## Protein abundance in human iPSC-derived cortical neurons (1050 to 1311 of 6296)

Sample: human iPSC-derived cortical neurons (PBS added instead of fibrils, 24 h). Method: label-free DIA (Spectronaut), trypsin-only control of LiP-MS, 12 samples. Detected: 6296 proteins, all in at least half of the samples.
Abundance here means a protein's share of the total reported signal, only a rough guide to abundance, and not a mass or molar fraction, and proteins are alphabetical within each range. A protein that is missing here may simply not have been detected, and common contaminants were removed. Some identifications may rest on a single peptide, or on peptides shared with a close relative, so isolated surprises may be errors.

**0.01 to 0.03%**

| gene | accession | protein |
| --- | --- | --- |
| ACIN1 | Q9UKV3 | Apoptotic chromatin condensation inducer in the nucleus |
| ACTL6A | O96019 | Actin-like protein 6A |
| ACYP1 | P07311 | Acylphosphatase-1 |
| AK3 | Q9UIJ7 | GTP:AMP phosphotransferase AK3, mitochondrial |
| ANXA1 | P04083 | Annexin A1 |
| AP1M1 | Q9BXS5 | AP-1 complex subunit mu-1 |
| AP2S1 | P53680 | AP-2 complex subunit sigma |
| APEH | P13798 | Acylamino-acid-releasing enzyme |
| APMAP | Q9HDC9 | Adipocyte plasma membrane-associated protein |
| ARPC2 | O15144 | Actin-related protein 2/3 complex subunit 2 |
| ASMTL | O95671 | Probable bifunctional dTTP/UTP pyrophosphatase/methyltransferase protein |
| ASNS | P08243 | Asparagine synthetase [glutamine-hydrolyzing] |
| ATP13A1 | Q9HD20 | Endoplasmic reticulum transmembrane helix translocase |
| ATP5IF1 | Q9UII2 | ATPase inhibitor, mitochondrial |
| ATP5MC1/ATP5MC3/ATP5MC2 | P05496 | ATP synthase F(0) complex subunit C1, mitochondrial |
| BAZ1B | Q9UIG0 | Tyrosine-protein kinase BAZ1B |
| BNC2 | Q6ZN30 | Zinc finger protein basonuclin-2 |
| CAMK2D | Q13557 | Calcium/calmodulin-dependent protein kinase type II subunit delta |
| CBR1 | P16152 | Carbonyl reductase [NADPH] 1 |
| CDC5L | Q99459 | Cell division cycle 5-like protein |
| CDK1 | P06493 | Cyclin-dependent kinase 1 |
| CDV3 | Q9UKY7 | Protein CDV3 homolog |
| CELF2 | O95319 | CUGBP Elav-like family member 2 |
| CEP170 | Q5SW79 | Centrosomal protein of 170 kDa |
| CNP | P09543 | 2',3'-cyclic-nucleotide 3'-phosphodiesterase |
| COPS4 | Q9BT78 | COP9 signalosome complex subunit 4 |
| COX6B1 | P14854 | Cytochrome c oxidase subunit 6B1 |
| COX7C | P15954 | Cytochrome c oxidase subunit 7C, mitochondrial |
| CSNK2B | P67870 | Casein kinase II subunit beta |
| CSTF2 | P33240 | Cleavage stimulation factor subunit 2 |
| CTBP2 | P56545 | C-terminal-binding protein 2 |
| CYRIB | Q9NUQ9 | CYFIP-related Rac1 interactor B |
| DBNL | Q9UJU6 | Drebrin-like protein |
| DDX21 | Q9NR30 | Nucleolar RNA helicase 2 |
| DDX39A | O00148 | ATP-dependent RNA helicase DDX39A |
| DDX42 | Q86XP3 | ATP-dependent RNA helicase DDX42 |
| DDX46 | Q7L014 | Probable ATP-dependent RNA helicase DDX46 |
| DHCR24 | Q15392 | Delta(24)-sterol reductase |
| DLD | P09622 | Dihydrolipoyl dehydrogenase, mitochondrial |
| DPY30 | Q9C005 | Protein dpy-30 homolog |
| DTYMK | P23919 | Thymidylate kinase |
| DUT | P33316 | Deoxyuridine 5'-triphosphate nucleotidohydrolase, mitochondrial |
| ECH1 | Q13011 | Delta(3,5)-Delta(2,4)-dienoyl-CoA isomerase, mitochondrial |
| ECI1 | P42126 | Enoyl-CoA delta isomerase 1, mitochondrial |
| EIF1AX | P47813 | Eukaryotic translation initiation factor 1A, X-chromosomal |
| EIF3D | O15371 | Eukaryotic translation initiation factor 3 subunit D |
| EIF3F | O00303 | Eukaryotic translation initiation factor 3 subunit F |
| EIF3I | Q13347 | Eukaryotic translation initiation factor 3 subunit I |
| ELAVL3 | Q14576 | ELAV-like protein 3 |
| ELOC | Q15369 | Elongin-C |
| EMP3 | P54852 | Epithelial membrane protein 3 |
| ENOPH1 | Q9UHY7 | Enolase-phosphatase E1 |
| EPB41 | P11171 | Protein 4.1 |
| ERCC6L | Q2NKX8 | DNA excision repair protein ERCC-6-like |
| ERP44 | Q9BS26 | Endoplasmic reticulum resident protein 44 |
| ESYT1 | Q9BSJ8 | Extended synaptotagmin-1 |
| ETF1 | P62495 | Eukaryotic peptide chain release factor subunit 1 |
| ETFA | P13804 | Electron transfer flavoprotein subunit alpha, mitochondrial |
| FAT1 | Q14517 | Protocadherin Fat 1 |
| FKBP8 | Q14318 | Peptidyl-prolyl cis-trans isomerase FKBP8 |
| FLNC | Q14315 | Filamin-C |
| FXR1 | P51114 | RNA-binding protein FXR1 |
| FXR2 | P51116 | RNA-binding protein FXR2 |
| G6PD | P11413 | Glucose-6-phosphate 1-dehydrogenase |
| GEMIN5 | Q8TEQ6 | Gem-associated protein 5 |
| GIPC1 | O14908 | PDZ domain-containing protein GIPC1 |
| GNG12 | Q9UBI6 | Guanine nucleotide-binding protein G(I)/G(S)/G(O) subunit gamma-12 |
| GPS1 | Q13098 | COP9 signalosome complex subunit 1 |
| GPX1 | P07203 | Glutathione peroxidase 1 |
| GPX4 | P36969 | Phospholipid hydroperoxide glutathione peroxidase GPX4 |
| GRB2 | P62993 | Growth factor receptor-bound protein 2 |
| GRHPR | Q9UBQ7 | Glyoxylate reductase/hydroxypyruvate reductase |
| GSK3B | P49841 | Glycogen synthase kinase-3 beta |
| GSTM2 | P28161 | Glutathione S-transferase Mu 2 |
| HADH | Q16836 | Hydroxyacyl-coenzyme A dehydrogenase, mitochondrial |
| HSD17B12 | Q53GQ0 | Very-long-chain 3-oxoacyl-CoA reductase |
| HUWE1 | Q7Z6Z7 | E3 ubiquitin-protein ligase HUWE1 |
| IMMT | Q16891 | MICOS complex subunit MIC60 |
| KARS1 | Q15046 | Lysine--tRNA ligase |
| KCTD5 | Q9NXV2 | BTB/POZ domain-containing protein KCTD5 |
| KPNA2 | P52292 | Importin subunit alpha-1 |
| KPNA6 | O60684 | Importin subunit alpha-7 |
| LBR | Q14739 | Delta(14)-sterol reductase LBR |
| LMAN2 | Q12907 | Vesicular integral-membrane protein VIP36 |
| MAP1A | P78559 | Microtubule-associated protein 1A |
| MCM7 | P33993 | DNA replication licensing factor MCM7 |
| MDK | P21741 | Midkine |
| ME2 | P23368 | NAD-dependent malic enzyme, mitochondrial |
| MGST3 | O14880 | Glutathione S-transferase 3, mitochondrial |
| MON2 | Q7Z3U7 | Protein MON2 homolog |
| MPST | P25325 | 3-mercaptopyruvate sulfurtransferase |
| MSI2 | Q96DH6 | RNA-binding protein Musashi homolog 2 |
| NDUFS3 | O75489 | NADH dehydrogenase [ubiquinone] iron-sulfur protein 3, mitochondrial |
| NDUFV2 | P19404 | NADH dehydrogenase [ubiquinone] flavoprotein 2, mitochondrial |
| NR2F2 | P24468 | COUP transcription factor 2 |
| NRBP1 | Q9UHY1 | Nuclear receptor-binding protein |
| NT5DC2 | Q9H857 | 5'-nucleotidase domain-containing protein 2 |
| NUDT3 | O95989 | Diphosphoinositol polyphosphate phosphohydrolase 1 |
| NXN | Q6DKJ4 | Nucleoredoxin |
| OGA | O60502 | Protein O-GlcNAcase |
| PCYOX1 | Q9UHG3 | Prenylcysteine oxidase 1 |
| PDCD10 | Q9BUL8 | Programmed cell death protein 10 |
| PDCD6IP | Q8WUM4 | Programmed cell death 6-interacting protein |
| PELP1 | Q8IZL8 | Proline-, glutamic acid- and leucine-rich protein 1 |
| PEPD | P12955 | Xaa-Pro dipeptidase |
| PFDN6 | O15212 | Prefoldin subunit 6 |
| PITPNA | Q00169 | Phosphatidylinositol transfer protein alpha isoform |
| PLCG1 | P19174 | 1-phosphatidylinositol 4,5-bisphosphate phosphodiesterase gamma-1 |
| PMVK | Q15126 | Phosphomevalonate kinase |
| POLDIP3 | Q9BY77 | Polymerase delta-interacting protein 3 |
| PON2 | Q15165 | Serum paraoxonase/arylesterase 2 |
| PPAT | Q06203 | Amidophosphoribosyltransferase |
| PPP5C | P53041 | Serine/threonine-protein phosphatase 5 |
| PREP | P48147 | Prolyl endopeptidase |
| PRKAR2A | P13861 | cAMP-dependent protein kinase type II-alpha regulatory subunit |
| PRPF6 | O94906 | Pre-mRNA-processing factor 6 |
| PSMD14 | O00487 | 26S proteasome non-ATPase regulatory subunit 14 |
| PSMD8 | P48556 | 26S proteasome non-ATPase regulatory subunit 8 |
| PTN | P21246 | Pleiotrophin |
| PTPA | Q15257 | Serine/threonine-protein phosphatase 2A activator |
| QARS1 | P47897 | Glutamine--tRNA ligase |
| QKI | Q96PU8 | KH domain-containing RNA-binding protein QKI |
| RAB5B | P61020 | Ras-related protein Rab-5B |
| RARS1 | P54136 | Arginine--tRNA ligase, cytoplasmic |
| RPA2 | P15927 | Replication protein A 32 kDa subunit |
| RPS24 | P62847 | Small ribosomal subunit protein eS24 |
| RTN1 | Q16799 | Reticulon-1 |
| SCCPDH | Q8NBX0 | Saccharopine dehydrogenase-like oxidoreductase |
| SDHA | P31040 | Succinate dehydrogenase [ubiquinone] flavoprotein subunit, mitochondrial |
| SDHB | P21912 | Succinate dehydrogenase [ubiquinone] iron-sulfur subunit, mitochondrial |
| SEC22B | O75396 | Vesicle-trafficking protein SEC22b |
| SEC24C | P53992 | Protein transport protein Sec24C |
| SF3A2 | Q15428 | Splicing factor 3A subunit 2 |
| SLC25A24 | Q6NUK1 | Mitochondrial adenyl nucleotide antiporter SLC25A24 |
| SLC3A2 | P08195 | Amino acid transporter heavy chain SLC3A2 |
| SLIRP | Q9GZT3 | SRA stem-loop-interacting RNA-binding protein, mitochondrial |
| SMARCA4 | P51532 | SWI/SNF-related matrix-associated actin-dependent regulator of chromatin subfamily A member 4 |
| SMS | P52788 | Spermine synthase |
| SNRNP40 | Q96DI7 | U5 small nuclear ribonucleoprotein 40 kDa protein |
| SNX3 | O60493 | Sorting nexin-3 |
| SON | P18583 | Protein SON |
| SORD | Q00796 | Sorbitol dehydrogenase |
| SOX1 | O00570 | Transcription factor SOX-1 |
| SPCS2 | Q15005 | Signal peptidase complex subunit 2 |
| SRSF10 | O75494 | Serine/arginine-rich splicing factor 10 |
| SSR1 | P43307 | Translocon-associated protein subunit alpha |
| SUGT1 | Q9Y2Z0 | Protein SGT1 homolog |
| TCOF1 | Q13428 | Treacle protein |
| TFAM | Q00059 | Transcription factor A, mitochondrial |
| TFRC | P02786 | Transferrin receptor protein 1 |
| TMED9 | Q9BVK6 | Transmembrane emp24 domain-containing protein 9 |
| TMEM33 | P57088 | Transmembrane protein 33 |
| TMEM43 | Q9BTV4 | Transmembrane protein 43 |
| TPD52L2 | O43399 | Tumor protein D54 |
| TPM1 | P09493 | Tropomyosin alpha-1 chain |
| TPR | P12270 | Nucleoprotein TPR |
| TRA2A | Q13595 | Transformer-2 protein homolog alpha |
| TRMT112 | Q9UI30 | Multifunctional methyltransferase subunit TRM112-like protein |
| TXNDC12 | O95881 | Thioredoxin domain-containing protein 12 |
| TXNL1 | O43396 | Thioredoxin-like protein 1 |
| TYMS | P04818 | Thymidylate synthase |
| UBE2E3/UBE2E2 | Q969T4 | Ubiquitin-conjugating enzyme E2 E3 |
| UBTF | P17480 | Nucleolar transcription factor 1 |
| VAPB | O95292 | Vesicle-associated membrane protein-associated protein B/C |
| XPNPEP1 | Q9NQW7 | Xaa-Pro aminopeptidase 1 |
| YES1 | P07947 | Tyrosine-protein kinase Yes |
| ZFR | Q96KR1 | Zinc finger RNA-binding protein |
| ZYX | Q15942 | Zyxin |

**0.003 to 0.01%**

| gene name | protein id | description |
| --- | --- | --- |
| AASDHPPT | Q9NRN7 | L-aminoadipate-semialdehyde dehydrogenase-phosphopantetheinyl transferase |
| ABCE1 | P61221 | ATP-binding cassette sub-family E member 1 |
| ACADM | P11310 | Medium-chain specific acyl-CoA dehydrogenase, mitochondrial |
| ACAT1 | P24752 | Acetyl-CoA acetyltransferase, mitochondrial |
| ADSS2 | P30520 | Adenylosuccinate synthetase isozyme 2 |
| AIMP2 | Q13155 | Aminoacyl tRNA synthase complex-interacting multifunctional protein 2 |
| ALDH6A1 | Q02252 | Methylmalonate-semialdehyde/malonate-semialdehyde dehydrogenase [acylating], mitochondrial |
| ARL8A | Q96BM9 | ADP-ribosylation factor-like protein 8A |
| ARPC5L | Q9BPX5 | Actin-related protein 2/3 complex subunit 5-like protein |
| ASAP1 | Q9ULH1 | Arf-GAP with SH3 domain, ANK repeat and PH domain-containing protein 1 |
| BLVRA | P53004 | Biliverdin reductase A |
| BOLA2 | Q9H3K6 | BolA-like protein 2 |
| BZW2 | Q9Y6E2 | eIF5-mimic protein 1 |
| CAPNS1 | P04632 | Calpain small subunit 1 |
| CAPZA2 | P47755 | F-actin-capping protein subunit alpha-2 |
| CASP3 | P42574 | Caspase-3 |
| CCDC71 | Q8IV32 | Coiled-coil domain-containing protein 71 |
| CHCHD3 | Q9NX63 | MICOS complex subunit MIC19 |
| CHMP1B | Q7LBR1 | Charged multivesicular body protein 1b |
| CIAPIN1 | Q6FI81 | Anamorsin |
| COMMD10 | Q9Y6G5 | COMM domain-containing protein 10 |
| COPG2 | Q9UBF2 | Coatomer subunit gamma-2 |
| CPNE3 | O75131 | Copine-3 |
| CSNK2A1 | P68400 | Casein kinase II subunit alpha |
| CSRP2 | Q16527 | Cysteine and glycine-rich protein 2 |
| CYFIP1 | Q7L576 | Cytoplasmic FMR1-interacting protein 1 |
| DAD1 | P61803 | Dolichyl-diphosphooligosaccharide--protein glycosyltransferase subunit DAD1 |
| DLAT | P10515 | Dihydrolipoyllysine-residue acetyltransferase component of pyruvate dehydrogenase complex, mitochondrial |
| DNAJC8 | O75937 | DnaJ homolog subfamily C member 8 |
| EIF3G | O75821 | Eukaryotic translation initiation factor 3 subunit G |
| EIF3H | O15372 | Eukaryotic translation initiation factor 3 subunit H |
| EIF4G1 | Q04637 | Eukaryotic translation initiation factor 4 gamma 1 |
| EIF5B | O60841 | Eukaryotic translation initiation factor 5B |
| ERCC4 | Q92889 | DNA repair endonuclease XPF |
| FLOT1 | O75955 | Flotillin-1 |
| GNL1 | P36915 | Guanine nucleotide-binding protein-like 1 |
| GSR | P00390 | Glutathione reductase, mitochondrial |
| GSTM3 | P21266 | Glutathione S-transferase Mu 3 |
| HEXB | P07686 | Beta-hexosaminidase subunit beta |
| HIBCH | Q6NVY1 | 3-hydroxyisobutyryl-CoA hydrolase, mitochondrial |
| IL6ST | P40189 | Interleukin-6 receptor subunit beta |
| IMPA1 | P29218 | Inositol monophosphatase 1 |
| INSR | P06213 | Insulin receptor |
| KIF2A | O00139 | Kinesin-like protein KIF2A |
| KRT18 | P05783 | Keratin, type I cytoskeletal 18 |
| KRT8 | P05787 | Keratin, type II cytoskeletal 8 |
| LAP3 | P28838 | Cytosol aminopeptidase |
| LNPK | Q9C0E8 | Endoplasmic reticulum junction formation protein lunapark |
| LYPLA1 | O75608 | Acyl-protein thioesterase 1 |
| MAGED2 | Q9UNF1 | Melanoma-associated antigen D2 |
| MAPT | P10636 | Microtubule-associated protein tau |
| MFAP1 | P55081 | Microfibrillar-associated protein 1 |
| MPDU1 | O75352 | Mannose-P-dolichol utilization defect 1 protein |
| MTDH | Q86UE4 | Protein LYRIC |
| MYL9 | P24844 | Myosin regulatory light polypeptide 9 |
| NDEL1 | Q9GZM8 | Nuclear distribution protein nudE-like 1 |
| NDUFS1 | P28331 | NADH-ubiquinone oxidoreductase 75 kDa subunit, mitochondrial |
| NMT1 | P30419 | Glycylpeptide N-tetradecanoyltransferase 1 |
| NPC2 | P61916 | NPC intracellular cholesterol transporter 2 |
| NUCB1 | Q02818 | Nucleobindin-1 |
| OARD1 | Q9Y530 | ADP-ribose glycohydrolase OARD1 |
| OGFOD3 | Q6PK18 | 2-oxoglutarate and iron-dependent oxygenase domain-containing protein 3 |
| PAIP1 | Q9H074 | Polyadenylate-binding protein-interacting protein 1 |
| PCMT1 | P22061 | Protein-L-isoaspartate(D-aspartate) O-methyltransferase |
| PDCD4 | Q53EL6 | Programmed cell death protein 4 |
| PFDN1 | O60925 | Prefoldin subunit 1 |
| PHF5A | Q7RTV0 | PHD finger-like domain-containing protein 5A |
| PPP1R21 | Q6ZMI0 | Protein phosphatase 1 regulatory subunit 21 |
| PRKAR2B | P31323 | cAMP-dependent protein kinase type II-beta regulatory subunit |
| PRMT5 | O14744 | Protein arginine N-methyltransferase 5 |
| RAB14 | P61106 | Ras-related protein Rab-14 |
| RALA | P11233 | Ras-related protein Ral-A |
| RHOA | P61586 | Transforming protein RhoA |
| RSL1D1 | O76021 | Ribosomal L1 domain-containing protein 1 |
| RUFY2 | Q8WXA3 | RUN and FYVE domain-containing protein 2 |
| SART1 | O43290 | U4/U6.U5 tri-snRNP-associated protein 1 |
| SCAF8 | Q9UPN6 | SR-related and CTD-associated factor 8 |
| SEPHS1 | P49903 | Selenide, water dikinase 1 |
| SMC1A | Q14683 | Structural maintenance of chromosomes protein 1A |
| SMC3 | Q9UQE7 | Structural maintenance of chromosomes protein 3 |
| SNW1 | Q13573 | SNW domain-containing protein 1 |
| SPARC | P09486 | SPARC |
| STT3B | Q8TCJ2 | Dolichyl-diphosphooligosaccharide--protein glycosyltransferase subunit STT3B |
| SUMO1 | P63165 | Small ubiquitin-related modifier 1 |
| TMA7 | Q9Y2S6 | Translation machinery-associated protein 7 |
| TRIM2 | Q9C040 | Tripartite motif-containing protein 2 |
| TTC28 | Q96AY4 | Tetratricopeptide repeat protein 28 |
| TXNDC5 | Q8NBS9 | Thioredoxin domain-containing protein 5 |
| UBN2 | Q6ZU65 | Ubinuclein-2 |
| UPF1 | Q92900 | Regulator of nonsense transcripts 1 |
| VAMP2 | P63027 | Vesicle-associated membrane protein 2 |
| VPS4A | Q9UN37 | Vacuolar protein sorting-associated protein 4A |
| WDR13 | Q9H1Z4 | WD repeat-containing protein 13 |
| XRCC1 | P18887 | DNA repair protein XRCC1 |